Title: Protein content of the cytoplasmic fraction of lactate-treated human HCT116 colon carcinoma cells [1-269 of 3237]

HCT116 colon carcinoma cells were grown with 25 mM sodium lactate for 48 hours, which raises lysine lactylation. Lactylation is a modification made from lactate, the end product of glycolysis. A cytoplasmic fraction was then prepared with a commercial kit. This unenriched fraction was analysed by label-free mass spectrometry to show its overall protein makeup.

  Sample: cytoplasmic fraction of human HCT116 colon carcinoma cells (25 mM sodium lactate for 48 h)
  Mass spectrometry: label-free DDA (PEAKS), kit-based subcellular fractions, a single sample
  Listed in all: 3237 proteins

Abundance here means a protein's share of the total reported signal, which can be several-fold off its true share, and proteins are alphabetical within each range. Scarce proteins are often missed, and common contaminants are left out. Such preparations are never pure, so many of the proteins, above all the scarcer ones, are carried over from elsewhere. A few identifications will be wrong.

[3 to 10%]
ENO1 (Alpha-enolase): usual location: cytoplasm and cell membrane.

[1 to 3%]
EEF1A1 (Elongation factor 1-alpha 1): usual location: cytoplasm and nucleus; FASN (Fatty acid synthase): usual location: cytoplasm and melanosome; GAPDH (Glyceraldehyde-3-phosphate dehydrogenase): usual location: cytoplasm and cytosol; HSP90AA1 (Heat shock protein HSP 90-alpha): usual location: nucleus and cytoplasm; HSPA8 (Heat shock cognate 71 kDa protein): usual location: cytoplasm and melanosome; KRT19 (Keratin, type I cytoskeletal 19); KRT8 (Keratin, type II cytoskeletal 8): usual location: cytoplasm and nucleus; NCL (Nucleolin): usual location: nucleus and nucleolus; NPM1 (Nucleophosmin): usual location: nucleus and nucleolus; PKM (Pyruvate kinase PKM): usual location: cytoplasm and nucleus; PPIA (Peptidyl-prolyl cis-trans isomerase A): usual location: cytoplasm and secreted; TPI1 (Triosephosphate isomerase): usual location: cytoplasm.

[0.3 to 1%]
ACTN4 (Alpha-actinin-4): usual location: nucleus and cytoplasm; AKAP12 (A-kinase anchor protein 12): usual location: cytoplasm and cell cortex; ALDOA (Fructose-bisphosphate aldolase A): usual location: cytoplasm and myofibril; C1QBP (Complement component 1 Q subcomponent-binding protein, mitochondrial): usual location: mitochondrion and nucleus; CALR (Calreticulin): usual location: endoplasmic reticulum and cytoplasm; CCT2 (T-complex protein 1 subunit beta): usual location: cytoplasm; CCT3 (T-complex protein 1 subunit gamma): usual location: cytoplasm; CCT5 (T-complex protein 1 subunit epsilon): usual location: cytoplasm and cytoskeleton; CCT8 (T-complex protein 1 subunit theta): usual location: cytoplasm and cytoskeleton.
CFL1 (Cofilin-1): usual location: nucleus and cytoplasm; CKB (Creatine kinase B-type): usual location: cytoplasm and cytosol; CLTC (Clathrin heavy chain 1): usual location: cytoplasmic vesicle membrane and membrane; CPOX (Oxygen-dependent coproporphyrinogen-III oxidase, mitochondrial): usual location: mitochondrion; EEF2 (Elongation factor 2): usual location: cytoplasm and nucleus; EZR (Ezrin): usual location: apical cell membrane and cell projection; FLNB (Filamin-B): usual location: cytoplasm and cell cortex; GANAB (Neutral alpha-glucosidase AB): usual location: endoplasmic reticulum and Golgi; HNRNPK (Heterogeneous nuclear ribonucleoprotein K): usual location: cytoplasm and nucleus.
HNRNPU (Heterogeneous nuclear ribonucleoprotein U): usual location: nucleus and chromosome; HSP90AB1 (Heat shock protein HSP 90-beta): usual location: cytoplasm and melanosome; HSP90B1 (Endoplasmin): usual location: endoplasmic reticulum and sarcoplasmic reticulum lumen; HSPA5 (Endoplasmic reticulum chaperone BiP): usual location: endoplasmic reticulum and melanosome; HSPA9 (Stress-70 protein, mitochondrial): usual location: mitochondrion and nucleus; HSPB1 (Heat shock protein beta-1): usual location: cytoplasm and nucleus; HSPD1 (60 kDa heat shock protein, mitochondrial): usual location: mitochondrion; HSPE1 (10 kDa heat shock protein, mitochondrial): usual location: mitochondrion; KRT18 (Keratin, type I cytoskeletal 18): usual location: nucleus and cytoplasm.
LDHA (L-lactate dehydrogenase A chain): usual location: cytoplasm; LDHB (L-lactate dehydrogenase B chain): usual location: cytoplasm and mitochondrion; LGALS1 (Galectin-1): usual location: secreted and extracellular space; MDH2 (Malate dehydrogenase, mitochondrial): usual location: mitochondrion; MIF (Macrophage migration inhibitory factor): usual location: secreted and cytoplasm; P4HB (Protein disulfide-isomerase): usual location: endoplasmic reticulum and melanosome; PDIA3 (Protein disulfide-isomerase A3): usual location: endoplasmic reticulum and melanosome; PFN1 (Profilin-1): usual location: cytoplasm and cytoskeleton; PGK1 (Phosphoglycerate kinase 1): usual location: cytoplasm and cytosol.
PLEC (Plectin): usual location: cytoplasm and cytoskeleton; PRDX1 (Peroxiredoxin-1): usual location: cytoplasm and melanosome; PRKDC (DNA-dependent protein kinase catalytic subunit): usual location: nucleus and nucleolus; RAN (GTP-binding nuclear protein Ran): usual location: nucleus and cytoplasm; RPL4 (Large ribosomal subunit protein uL4): usual location: cytoplasm; S100A6 (Protein S100-A6): usual location: nucleus and cytoplasm; TKT (Transketolase); TRIM28 (Transcription intermediary factor 1-beta): usual location: nucleus; TUBB (Tubulin beta chain): usual location: cytoplasm and cytoskeleton.
UBA1 (Ubiquitin-like modifier-activating enzyme 1): usual location: cytoplasm and mitochondrion; VCP (Transitional endoplasmic reticulum ATPase): usual location: cytoplasm and cytosol; XRCC5 (X-ray repair cross-complementing protein 5): usual location: nucleus and nucleolus; XRCC6 (X-ray repair cross-complementing protein 6): usual location: nucleus and chromosome; YWHAZ (14-3-3 protein zeta/delta): usual location: cytoplasm and melanosome.

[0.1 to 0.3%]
ACLY (ATP-citrate synthase): usual location: cytoplasm and cytosol; ACTB (Actin, cytoplasmic 1): usual location: cytoplasm and cytoskeleton; ACTG1 (Actin, cytoplasmic 2): usual location: cytoplasm and cytoskeleton; ACTN1 (Alpha-actinin-1): usual location: cytoplasm and cytoskeleton; AHCY (Adenosylhomocysteinase): usual location: cytoplasm and melanosome; ANXA1 (Annexin A1): usual location: nucleus and cytoplasm; ANXA2 (Annexin A2): usual location: secreted and extracellular space; ARHGDIA (Rho GDP-dissociation inhibitor 1): usual location: cytoplasm; ATIC (Bifunctional purine biosynthesis protein ATIC): usual location: cytoplasm and cytosol; CBX3 (Chromobox protein homolog 3): usual location: nucleus; CCAR2 (Cell cycle and apoptosis regulator protein 2): usual location: nucleus and cytoplasm; CCT4 (T-complex protein 1 subunit delta): usual location: cytoplasm and melanosome; CCT6A (T-complex protein 1 subunit zeta): usual location: cytoplasm; CCT7 (T-complex protein 1 subunit eta): usual location: cytoplasm; CLIC1 (Chloride intracellular channel protein 1): usual location: nucleus and cytoplasm; DHX9 (ATP-dependent RNA helicase A): usual location: nucleus and nucleoplasm; EEF1A2 (Elongation factor 1-alpha 2): usual location: endoplasmic reticulum; EEF1B2 (Elongation factor 1-beta); EEF1D (Elongation factor 1-delta): usual location: nucleus; EEF1G (Elongation factor 1-gamma); EIF3A (Eukaryotic translation initiation factor 3 subunit A): usual location: cytoplasm; EIF5A (Eukaryotic translation initiation factor 5A-1): usual location: cytoplasm and nucleus.
EPRS1 (Bifunctional glutamate/proline--tRNA ligase): usual location: cytoplasm and cytosol; FABP5 (Fatty acid-binding protein 5): usual location: cytoplasm and nucleus; FKBP4 (Peptidyl-prolyl cis-trans isomerase FKBP4): usual location: cytoplasm and cytosol; FLNA (Filamin-A): usual location: cytoplasm and cell cortex; FSCN1 (Fascin): usual location: cytoplasm and cytosol; G3BP1 (Ras GTPase-activating protein-binding protein 1): usual location: cytoplasm and cytosol; G6PD (Glucose-6-phosphate 1-dehydrogenase): usual location: cytoplasm and cytosol; GART (Trifunctional purine biosynthetic protein adenosine-3); GOT1 (Aspartate aminotransferase, cytoplasmic): usual location: cytoplasm; GPI (Glucose-6-phosphate isomerase): usual location: cytoplasm and secreted; GSR (Glutathione reductase, mitochondrial): usual location: mitochondrion and cytoplasm; GSTP1 (Glutathione S-transferase P): usual location: cytoplasm and mitochondrion; HNRNPA2B1 (Heterogeneous nuclear ribonucleoproteins A2/B1): usual location: nucleus and nucleoplasm; HNRNPF (Heterogeneous nuclear ribonucleoprotein F): usual location: nucleus and nucleoplasm; HNRNPM (Heterogeneous nuclear ribonucleoprotein M): usual location: nucleus and nucleolus; HSPA1A (Heat shock 70 kDa protein 1A): usual location: cytoplasm and nucleus; HSPA4 (Heat shock 70 kDa protein 4): usual location: cytoplasm; HSPH1 (Heat shock protein 105 kDa): usual location: cytoplasm; HYOU1 (Hypoxia up-regulated protein 1): usual location: endoplasmic reticulum; ILF3 (Interleukin enhancer-binding factor 3): usual location: nucleus and nucleolus; IMPDH2 (Inosine-5'-monophosphate dehydrogenase 2): usual location: cytoplasm and nucleus; IQGAP1 (Ras GTPase-activating-like protein IQGAP1): usual location: cell membrane and nucleus.
KPNB1 (Importin subunit beta-1): usual location: cytoplasm and nucleus; LRPPRC (Leucine-rich PPR motif-containing protein, mitochondrial): usual location: mitochondrion and nucleus; LTA4H (Leukotriene A-4 hydrolase): usual location: cytoplasm; MDH1 (Malate dehydrogenase, cytoplasmic): usual location: cytoplasm and cytosol; MTAP (S-methyl-5'-thioadenosine phosphorylase): usual location: cytoplasm and nucleus; MYH9 (Myosin-9): usual location: cytoplasm and cytoskeleton; NME1 (Nucleoside diphosphate kinase A): usual location: cytoplasm and nucleus; NME2 (Nucleoside diphosphate kinase B): usual location: cytoplasm and cell projection; NPEPPS (Puromycin-sensitive aminopeptidase): usual location: cytoplasm and cytosol; PA2G4 (Proliferation-associated protein 2G4): usual location: cytoplasm and nucleus; PABPC1 (Polyadenylate-binding protein 1): usual location: cytoplasm and stress granule; PARK7 (Parkinson disease protein 7): usual location: cell membrane and cytoplasm; PCNA (Proliferating cell nuclear antigen): usual location: nucleus; PDIA4 (Protein disulfide-isomerase A4): usual location: endoplasmic reticulum and melanosome; PEBP1 (Phosphatidylethanolamine-binding protein 1): usual location: cytoplasm; PGAM1 (Phosphoglycerate mutase 1); PGD (6-phosphogluconate dehydrogenase, decarboxylating): usual location: cytoplasm; PLIN3 (Perilipin-3): usual location: lipid droplet and endosome membrane; PPA1 (Inorganic pyrophosphatase): usual location: cytoplasm; PRDX2 (Peroxiredoxin-2): usual location: cytoplasm; PRDX3 (Thioredoxin-dependent peroxide reductase, mitochondrial): usual location: mitochondrion and cytoplasm; PRDX5 (Peroxiredoxin-5, mitochondrial): usual location: mitochondrion and cytoplasm.
PRDX6 (Peroxiredoxin-6): usual location: cytoplasm and lysosome; PRKCSH (Glucosidase 2 subunit beta): usual location: endoplasmic reticulum; PSMD2 (26S proteasome non-ATPase regulatory subunit 2); PTBP1 (Polypyrimidine tract-binding protein 1): usual location: nucleus; PTGES3 (Prostaglandin E synthase 3): usual location: cytoplasm; PTMA (Prothymosin alpha): usual location: nucleus; RACK1 (Small ribosomal subunit protein RACK1): usual location: cell membrane and cytoplasm; RANBP1 (Ran-specific GTPase-activating protein); RBBP4 (Histone-binding protein RBBP4): usual location: nucleus and chromosome; RPL10A (Large ribosomal subunit protein uL1): usual location: cytoplasm; RPL12 (Large ribosomal subunit protein uL11): usual location: cytoplasm; RPL13 (Large ribosomal subunit protein eL13): usual location: cytoplasm; RPL17 (Large ribosomal subunit protein uL22): usual location: cytoplasm; RPL18 (Large ribosomal subunit protein eL18): usual location: cytoplasm and cytosol; RPL23 (Large ribosomal subunit protein uL14): usual location: cytoplasm; RPL23A (Large ribosomal subunit protein uL23): usual location: cytoplasm and nucleus; RPL27 (Large ribosomal subunit protein eL27): usual location: cytoplasm and cytosol; RPL3 (Large ribosomal subunit protein uL3): usual location: nucleus and nucleolus; RPL5 (Large ribosomal subunit protein uL18): usual location: cytoplasm and nucleus; RPL6 (Large ribosomal subunit protein eL6): usual location: cytoplasm and cytosol; RPL7 (Large ribosomal subunit protein uL30): usual location: cytoplasm; RPL7A (Large ribosomal subunit protein eL8): usual location: cytoplasm.
RPL8 (Large ribosomal subunit protein uL2): usual location: cytoplasm; RPL9 (Large ribosomal subunit protein uL6): usual location: cytoplasm; RPLP0 (Large ribosomal subunit protein uL10): usual location: nucleus and cytoplasm; RPLP1 (Large ribosomal subunit protein P1); RPLP2 (Large ribosomal subunit protein P2); RPS11 (Small ribosomal subunit protein uS17): usual location: cytoplasm and nucleus; RPS12 (Small ribosomal subunit protein eS12): usual location: cytoplasm and nucleus; RPS14 (Small ribosomal subunit protein uS11): usual location: cytoplasm and nucleus; RPS18 (Small ribosomal subunit protein uS13): usual location: cytoplasm; RPS19 (Small ribosomal subunit protein eS19): usual location: cytoplasm and nucleus; RPS2 (Small ribosomal subunit protein uS5): usual location: cytoplasm and nucleus; RPS3 (Small ribosomal subunit protein uS3): usual location: cytoplasm and nucleus; RPS3A (Small ribosomal subunit protein eS1): usual location: cytoplasm and nucleus; RPS4X (Small ribosomal subunit protein eS4, X isoform): usual location: cytoplasm and nucleus; RPS5 (Small ribosomal subunit protein uS7): usual location: cytoplasm and nucleus; RPS7 (Small ribosomal subunit protein eS7): usual location: cytoplasm and cytoskeleton; RPS8 (Small ribosomal subunit protein eS8): usual location: cytoplasm and membrane; RPSA (Small ribosomal subunit protein uS2): usual location: cell membrane and cytoplasm; SERBP1 (SERPINE1 mRNA-binding protein 1): usual location: cytoplasm and nucleus; SET (Protein SET): usual location: cytoplasm and cytosol; SFN (14-3-3 protein sigma): usual location: cytoplasm and nucleus; SHMT2 (Serine hydroxymethyltransferase, mitochondrial): usual location: mitochondrion and cytoplasm.
SPTAN1 (Spectrin alpha chain, non-erythrocytic 1): usual location: cytoplasm and cytoskeleton; SRRM2 (Serine/arginine repetitive matrix protein 2): usual location: nucleus; SRSF1 (Serine/arginine-rich splicing factor 1): usual location: cytoplasm and nucleus; ST13 (Hsc70-interacting protein): usual location: cytoplasm; STIP1 (Stress-induced-phosphoprotein 1): usual location: cytoplasm and nucleus; SYNCRIP (Heterogeneous nuclear ribonucleoprotein Q): usual location: cytoplasm and microsome; TCP1 (T-complex protein 1 subunit alpha): usual location: cytoplasm and cytosol; TXN (Thioredoxin): usual location: nucleus and cytoplasm; VARS1 (Valine--tRNA ligase); VCL (Vinculin): usual location: cell membrane and cell junction; WDR1 (WD repeat-containing protein 1): usual location: cytoplasm and cytoskeleton; YWHAE (14-3-3 protein epsilon): usual location: nucleus and cytoplasm; YWHAQ (14-3-3 protein theta): usual location: cytoplasm.

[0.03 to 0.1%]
ABHD10 (Palmitoyl-protein thioesterase ABHD10, mitochondrial): usual location: mitochondrion; ACAT1 (Acetyl-CoA acetyltransferase, mitochondrial): usual location: mitochondrion; AK2 (Adenylate kinase 2, mitochondrial): usual location: mitochondrion; ALDOC (Fructose-bisphosphate aldolase C); ANXA5 (Annexin A5); BTF3 (Transcription factor BTF3): usual location: cytoplasm and nucleus; CAD (Multifunctional protein CAD): usual location: cytoplasm and nucleus; CAND1 (Cullin-associated NEDD8-dissociated protein 1): usual location: cytoplasm and nucleus; CAP1 (Adenylyl cyclase-associated protein 1): usual location: cell membrane; CAPRIN1 (Caprin-1): usual location: cytoplasm and cytoplasmic ribonucleoprotein granule; COPA (Coatomer subunit alpha): usual location: cytoplasm and Golgi; CS (Citrate synthase, mitochondrial): usual location: mitochondrion; CSE1L (Exportin-2): usual location: cytoplasm and nucleus; CSTB (Cystatin-B): usual location: cytoplasm and nucleus; DBN1 (Drebrin): usual location: cytoplasm and cell projection; DDB1 (DNA damage-binding protein 1): usual location: cytoplasm and nucleus; DDX5 (Probable ATP-dependent RNA helicase DDX5): usual location: nucleus and nucleolus; EIF3B (Eukaryotic translation initiation factor 3 subunit B): usual location: cytoplasm and stress granule; EIF4A1 (Eukaryotic initiation factor 4A-I): usual location: cytoplasm and perinuclear region; ESD (S-formylglutathione hydrolase): usual location: cytoplasm and cytoplasmic vesicle; GARS1 (Glycine--tRNA ligase): usual location: cytoplasm and cell projection; GLUD1 (Glutamate dehydrogenase 1, mitochondrial): usual location: mitochondrion and endoplasmic reticulum; GSN (Gelsolin): usual location: cytoplasm and cytoskeleton; HMGB1 (High mobility group protein B1): usual location: nucleus and chromosome; HNRNPD (Heterogeneous nuclear ribonucleoprotein D0): usual location: nucleus and cytoplasm.
HNRNPH1 (Heterogeneous nuclear ribonucleoprotein H): usual location: nucleus and nucleoplasm; HNRNPL (Heterogeneous nuclear ribonucleoprotein L): usual location: nucleus and nucleoplasm; IARS1 (Isoleucine--tRNA ligase, cytoplasmic): usual location: cytoplasm and cytosol; KHSRP (Far upstream element-binding protein 2): usual location: nucleus and cytoplasm; LARS1 (Leucine--tRNA ligase, cytoplasmic): usual location: cytoplasm; MAP4 (Microtubule-associated protein 4): usual location: cytoplasm and cytoskeleton; MAT2A (S-adenosylmethionine synthase isoform type-2); NACA (Nascent polypeptide-associated complex subunit alpha): usual location: cytoplasm and nucleus; NAP1L1 (Nucleosome assembly protein 1-like 1): usual location: nucleus and melanosome; NASP (Nuclear autoantigenic sperm protein): usual location: cytoplasm and nucleus; OLA1 (Obg-like ATPase 1): usual location: cytoplasm and nucleus; PAFAH1B2 (Platelet-activating factor acetylhydrolase IB subunit alpha2): usual location: cytoplasm; PAICS (Bifunctional phosphoribosylaminoimidazole carboxylase/phosphoribosylaminoimidazole succinocarboxamide synthetase); PDIA6 (Protein disulfide-isomerase A6): usual location: endoplasmic reticulum and cell membrane; PPP2R1A (Serine/threonine-protein phosphatase 2A 65 kDa regulatory subunit A alpha isoform): usual location: cytoplasm and nucleus; PRMT1 (Protein arginine N-methyltransferase 1): usual location: nucleus and nucleoplasm; PRPF8 (Pre-mRNA-processing-splicing factor 8): usual location: nucleus; PSMA1 (Proteasome subunit alpha type-1): usual location: cytoplasm and nucleus; PSMA5 (Proteasome subunit alpha type-5): usual location: cytoplasm and nucleus; PSMA7 (Proteasome subunit alpha type-7): usual location: cytoplasm and nucleus; PSMC1 (26S proteasome regulatory subunit 4): usual location: cytoplasm and nucleus; PSMC2 (26S proteasome regulatory subunit 7): usual location: cytoplasm; PSMC3 (26S proteasome regulatory subunit 6A): usual location: cytoplasm and nucleus; PSMD1 (26S proteasome non-ATPase regulatory subunit 1); PYGL (Glycogen phosphorylase, liver form): usual location: cytoplasm and cytosol.
RARS1 (Arginine--tRNA ligase, cytoplasmic): usual location: cytoplasm and cytosol; RCN1 (Reticulocalbin-1): usual location: endoplasmic reticulum; RPL10 (Large ribosomal subunit protein uL16): usual location: cytoplasm; RPL13A (Large ribosomal subunit protein uL13): usual location: cytoplasm; RPL19 (Large ribosomal subunit protein eL19): usual location: cytoplasm; RPL24 (Large ribosomal subunit protein eL24): usual location: cytoplasm; RPL27A (Large ribosomal subunit protein uL15): usual location: cytoplasm; RPS13 (Small ribosomal subunit protein uS15): usual location: cytoplasm and nucleus; RPS15 (Small ribosomal subunit protein uS19): usual location: cytoplasm; RPS16 (Small ribosomal subunit protein uS9): usual location: cytoplasm and nucleus; RPS17 (Small ribosomal subunit protein eS17): usual location: cytoplasm and nucleus; RPS6 (Small ribosomal subunit protein eS6): usual location: cytoplasm and nucleus; RPS9 (Small ribosomal subunit protein uS4): usual location: cytoplasm and nucleus; RRBP1 (Ribosome-binding protein 1): usual location: endoplasmic reticulum; SF3B1 (Splicing factor 3B subunit 1): usual location: nucleus; SF3B2 (Splicing factor 3B subunit 2): usual location: nucleus; SFPQ (Splicing factor, proline- and glutamine-rich): usual location: nucleus and cytoplasm; SNRNP200 (U5 small nuclear ribonucleoprotein 200 kDa helicase): usual location: nucleus; SNRPD2 (Small nuclear ribonucleoprotein Sm D2): usual location: cytoplasm and cytosol; SPTBN1 (Spectrin beta chain, non-erythrocytic 1): usual location: cytoplasm and cytoskeleton; SSB (Lupus La protein): usual location: nucleus; STMN1 (Stathmin): usual location: cytoplasm and cytoskeleton; TALDO1 (Transaldolase): usual location: nucleus and cytoplasm; TARS1 (Threonine--tRNA ligase 1, cytoplasmic): usual location: cytoplasm; TLN1 (Talin-1): usual location: cell projection and ruffle membrane.
TUFM (Elongation factor Tu, mitochondrial): usual location: mitochondrion; TXNDC5 (Thioredoxin domain-containing protein 5): usual location: endoplasmic reticulum; U2AF2 (Splicing factor U2AF 65 kDa subunit): usual location: nucleus; USP5 (Ubiquitin carboxyl-terminal hydrolase 5): usual location: cytoplasm and stress granule; VAT1 (Synaptic vesicle membrane protein VAT-1 homolog): usual location: cytoplasm and mitochondrion; XRN2 (5'-3' exoribonuclease 2): usual location: nucleus and nucleolus; YBX1 (Y-box-binding protein 1): usual location: cytoplasm and nucleus; YWHAB (14-3-3 protein beta/alpha): usual location: cytoplasm and melanosome.

Glycolytic enzymes lead the list: alpha-enolase, GAPDH, pyruvate kinase, triosephosphate isomerase, aldolase and phosphoglycerate kinase, with lactate dehydrogenase A and B also high. Nucleolar and DNA-repair proteins such as nucleophosmin, nucleolin and Ku70/Ku80 rank high, as do mitochondrial HSP60 and malate dehydrogenase. The kit fraction is therefore not purely cytosolic.